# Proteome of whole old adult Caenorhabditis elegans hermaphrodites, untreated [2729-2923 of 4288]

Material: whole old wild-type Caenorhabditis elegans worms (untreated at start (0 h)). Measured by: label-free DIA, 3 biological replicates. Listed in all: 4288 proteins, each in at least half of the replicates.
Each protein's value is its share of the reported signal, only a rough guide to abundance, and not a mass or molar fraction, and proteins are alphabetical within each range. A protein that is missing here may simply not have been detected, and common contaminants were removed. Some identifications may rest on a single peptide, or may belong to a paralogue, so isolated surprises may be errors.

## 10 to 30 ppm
  2O16 – 2O16
  aak-2 – 5'-AMP-activated protein kinase catalytic subunit alpha-2
  aakg-1 – CBS domain-containing protein
  abi-1 – SH3 domain-containing protein
  acs-22 – Very long-chain fatty acid transport protein
  alg-2 – Protein argonaute-1
  algn-2 – Alpha-1,3/1,6-mannosyltransferase ALG2
  apg-1 – AP-1 complex subunit gamma
  asns-2 – Asparagine synthetase [glutamine-hydrolyzing]
  B0001.4 – Probable uridine-cytidine kinase
  B0222.5 – BPTI/Kunitz inhibitor domain-containing protein
  bre-1 – GDP-mannose 4,6 dehydratase 1
  byn-1 – Uncharacterized protein byn-1
  C14B1.3 – F-box domain-containing protein
  C16C10.8 – Uncharacterized protein C16C10.8
  C16C2.4 – BSD domain-containing protein
  C23H5.8 – Reelin domain-containing protein
  C35D10.6 – NADP-dependent oxidoreductase domain-containing protein
  C42C1.8 – MFS domain-containing protein
  C45G9.5 – Uncharacterized protein C45G9.5
  C48B6.2 – U3 small nucleolar ribonucleoprotein protein imp3
  C53D5.5 – Gamma-glutamyltranspeptidase 1
  C53D6.7 – Galectin
  C54F6.18 – Secreted protein
  cbl-1 – plant cystathionine gamma-synthase
  ccr-4 – poly(A)-specific ribonuclease
  cdc-5l – Cell division cycle 5-like protein
  cdr-2 – CaDmium Responsive
  CELE_D1054.3 – SGS domain-containing protein
  CELE_D1086.7 – CW domain-containing protein
  CELE_E02H4.6 – non-specific serine/threonine protein kinase
  CELE_F02E9.10 – WD_REPEATS_REGION domain-containing protein
  CELE_F08B6.1 – BPH_3 domain-containing protein
  CELE_F09E5.7 – PI31_Prot_N domain-containing protein
  CELE_F10A3.17 – DUF38 domain-containing protein
  CELE_F11G11.5 – Membrane protein BRI3
  CELE_F13G3.10 – Nascent polypeptide-associated complex subunit alpha-like UBA domain-containing protein
  CELE_F14H3.6 – Non-structural maintenance of chromosomes element 4
  CELE_F15B9.10 – TPM domain-containing protein
  CELE_F25G6.9 – Signal recognition particle 14 kDa protein
  CELE_F35A5.8 – SH3 domain-containing GRB2-like protein B1
  CELE_F38E9.1 – PLCXc domain-containing protein
  CELE_F41E6.12 – DUF19 domain-containing protein
  CELE_F41E6.5 – FMN hydroxy acid dehydrogenase domain-containing protein
  CELE_F48D6.4 – NADH-ubiquinone oxidoreductase subunit
  CELE_F49C12.7 – CHK kinase-like domain-containing protein
  CELE_F56B3.11 – Mitochondrial import inner membrane translocase subunit Tim21
  CELE_K03B4.2 – HUN domain-containing protein
  CELE_K10C2.12 – Ubiquitin-like domain-containing protein
  CELE_M28.8 – Protein tweety homolog
  CELE_R04D3.3 – Uncharacterized protein
  CELE_R119.3 – DeHydrogenases, Short chain
  CELE_R12C12.5 – Charged multivesicular body protein 4b
  CELE_R13A5.10 – CMP/dCMP-type deaminase domain-containing protein
  CELE_R186.3 – ADP-ribosylation factor-related protein 1
  CELE_T04A11.1 – Phenazine biosynthesis-like domain-containing protein
  CELE_T04G9.4 – L-aminoadipate-semialdehyde dehydrogenase-phosphopantetheinyl transferase
  CELE_T05F1.2 – F-box associated domain-containing protein
  CELE_T06D8.9 – Store-operated calcium entry-associated regulatory factor
  CELE_T07D3.9 – HotDog ACOT-type domain-containing protein
  CELE_T09B4.2 – Torsin-1B
  CELE_T09B4.5 – Uncharacterized protein
  CELE_T10F2.2 – Mitochondrial ornithine transporter 1
  CELE_T10H10.2 – Sulfhydryl oxidase
  CELE_T20B3.1 – Choline/carnitine acyltransferase domain-containing protein
  CELE_T20F10.2 – Si:ch211-1a19.3
  CELE_T28C6.7 – Kinesin motor domain-containing protein
  CELE_W02D7.4 – aralkylamine N-acetyltransferase
  CELE_Y105C5B.15 – Purple acid phosphatase
  CELE_Y105E8A.11 – BolA-like protein 3
  CELE_Y10G11A.1 – 5'-nucleotidase
  CELE_Y17G7B.17 – Myeloid leukemia factor
  CELE_Y46D2A.2 – CUB_2 domain-containing protein
  CELE_Y47G6A.21 – DeHydrogenases, Short chain
  CELE_Y54E5A.5 – Polysaccharide biosynthesis domain-containing protein
  CELE_Y54G11A.17 – L51_S25_CI-B8 domain-containing protein
  CELE_Y77E11A.7 – SET domain-containing protein
  cest-32 – Carboxylic ester hydrolase
  cisd-3.1 – Iron-binding zinc finger CDGSH type domain-containing protein
  cku-80 – ATP-dependent DNA helicase II subunit 2
  clec-222 – C-type LECtin
  clec-47 – C-type lectin domain-containing protein
  coq-5 – 2-methoxy-6-polyprenyl-1,4-benzoquinol methylase, mitochondrial
  ctb-1 – Cytochrome b
  ctf-4 – WDHD1/CFT4 second beta-propeller domain-containing protein
  ctg-1 – Protein ctg-1
  ctsa-1.2 – Serine carboxypeptidase ctsa-1.2
  ctsa-4.2 – Carboxypeptidase
  cul-3 – Cullin-3
  cutc-1 – Copper homeostasis protein cutC homolog
  cwc-15 – Spliceosome-associated protein CWC15 homolog
  D2023.4 – Thialysine N-epsilon-acetyltransferase
  daf-25 – Dauer abnormal formation protein 25
  dcs-1 – m7GpppX diphosphatase
  ddn-1 – Protein containing ALS2cr12 (ALS2CR12) signature
  dhps-1 – Deoxyhypusine synthase
  dhs-1 – Retinol dehydrogenase 12-like
  dhs-18 – Hydroxysteroid dehydrogenase-like protein 2
  dhs-20 – Retinol dehydrogenase 7
  dnj-11 – DnaJ homolog subfamily C member 2
  dnj-9 – J domain-containing protein
  dpm-1 – Dolichol-phosphate mannosyltransferase subunit 1
  dpy-18 – Prolyl 4-hydroxylase subunit alpha-1
  drr-1 – MARVEL domain-containing protein
  eif-2bbeta – Translation initiation factor eIF2B subunit beta
  elpc-1 – Elongator complex protein 1
  emc-6 – ER membrane protein complex subunit 6
  era-1 – Embryonic mRna (mRNA) Anterior
  F10C2.4 – DNA polymerase delta catalytic subunit
  fdx-2 – 2Fe-2S ferredoxin-type domain-containing protein
  fmo-5 – Flavin-containing monooxygenase
  frpr-3 – G-protein coupled receptors family 1 profile domain-containing protein
  gad-1 – Gastrulation defective protein 1
  gem-4 – Nicotinic receptor-associated protein 1
  glrx-22 – Glutaredoxin domain-containing protein
  gly-8 – Probable N-acetylgalactosaminyltransferase 8
  gop-3 – SAM50-like protein gop-3
  grsp-4 – Glycine Rich Secreted Protein
  gst-15 – glutathione transferase
  gst-24 – glutathione transferase
  haf-2 – ABC-type antigen peptide transporter
  hrde-1 – Argonaute protein hrde-1
  hrg-7 – Aspartic protease 10
  ipp-5 – Probable type I inositol 1,4,5-trisphosphate 5-phosphatase
  K02C4.3 – Probable ubiquitin carboxyl-terminal hydrolase K02C4.3
  K05C4.2 – Protein jagunal homolog
  let-413 – Protein Scribble homolog let-413
  lpin-1 – LNS2/PITP domain-containing protein
  lst-4 – Sorting nexin lst-4
  mans-2 – Mannosyl-oligosaccharide 1,2-alpha-mannosidase mans-2
  mca-1 – Plasma membrane calcium-transporting ATPase mca-1
  mek-1 – Dual specificity mitogen-activated protein kinase kinase mek-1
  mel-11 – cGMP-dependent protein kinase interacting domain-containing protein
  mlst-8 – Target of rapamycin complex subunit lst8
  mrpl-1 – 39S ribosomal protein L1, mitochondrial
  mrpl-16 – Large ribosomal subunit protein uL16m
  mrpl-51 – Large ribosomal subunit protein mL51
  mrpl-54 – Large ribosomal subunit protein mL54
  msh-6 – DNA mismatch repair protein
  mtpn-1 – ANK_REP_REGION domain-containing protein
  nadk-2 – NAD kinase 2, mitochondrial
  natc-2 – N-terminal methionine N(alpha)-acetyltransferase NatC
  nduv-3 – NADH dehydrogenase [ubiquinone] flavoprotein 3, mitochondrial
  ndx-4 – Bis(5'-nucleosyl)-tetraphosphatase [asymmetrical]
  nfs-1 – cysteine desulfurase
  nhl-2 – B box-type domain-containing protein
  nifk-1 – RRM domain-containing protein
  nit-1 – CN hydrolase domain-containing protein
  noah-1 – NOmpA Homolog (Drosophila nompA: no mechanoreceptor potential A)
  nstp-5 – UDP-galactose transporter
  ntl-2 – NOT2/NOT3/NOT5 C-terminal domain-containing protein
  odr-8 – Ufm1-specific protease
  pars-2 – Probable proline--tRNA ligase, mitochondrial
  pdhk-2 – Probable [pyruvate dehydrogenase (acetyl-transferring)] kinase, mitochondrial
  pdxk-1 – Putative pyridoxal kinase
  pho-1 – Intestinal acid phosphatase
  pri-1 – DNA primase small subunit
  pri-2 – DNA primase large subunit
  prmt-7 – Protein arginine N-methyltransferase 7
  psmd-9 – Probable 26S proteasome non-ATPase regulatory subunit 9
  pycr-1 – Pyrroline-5-carboxylate reductase
  rbm-26 – C3H1-type domain-containing protein
  rfl-1 – NEDD8-activating enzyme E1 catalytic subunit
  ric-8 – Chaperone ric-8
  rpb-6 – Probable DNA-directed RNA polymerases I, II, and III subunit RPABC2
  rtcb-1 – RNA-splicing ligase RtcB homolog
  scc-3 – Cohesin subunit scc-3
  sdz-27 – SKN-1 Dependent Zygotic transcript
  sem-5 – Sex muscle abnormal protein 5
  sly-1 – Sec1 family domain-containing protein 1
  smg-2 – Regulator of nonsense transcripts 1
  snb-2 – V-SNARE coiled-coil homology domain-containing protein
  snf-1 – Sodium: Neurotransmitter symporter Family
  snfc-5 – SWI/SNF Subunit INI1 DNA binding domain-containing protein
  snrp-40.1 – U5 small nuclear ribonucleoprotein 40 kDa protein
  snu-66 – SNU (Yeast Small NUclear ribonucleoprotein associated) homolog
  spds-1 – PABS domain-containing protein
  srlf-35 – SXP/RAL-2 family protein Ani s 5-like cation-binding domain-containing protein
  sup-1 – Protein SUP-1
  swd-2.2 – WD_REPEATS_REGION domain-containing protein
  sym-1 – Leucine-rich repeat-containing protein let-4
  T23F2.3/T23F2.5 – UPF0057 membrane protein T23F2.3
  tag-267 – Major sperm protein
  tbc-15
  tgt-2 – Queuine tRNA-ribosyltransferase accessory subunit 2
  toe-1 – HEAT repeat-containing protein 1 homolog
  ubc-1 – Ubiquitin-conjugating enzyme E2 1
  ufc-1 – Ubiquitin-fold modifier-conjugating enzyme 1
  unc-43 – Calcium/calmodulin-dependent protein kinase type II
  uso-1 – Uso1_p115_head domain-containing protein
  vha-20 – Vacuolar H ATPase
  vps-20 – Charged multivesicular body protein 6
  W09C3.4 – Probable DNA-directed RNA polymerase III subunit RPC6
  Y106G6E.4 – Probable 5-formyltetrahydrofolate cyclo-ligase
  Y18D10A.9 – Probable cytosolic iron-sulfur protein assembly protein CIAO1 homolog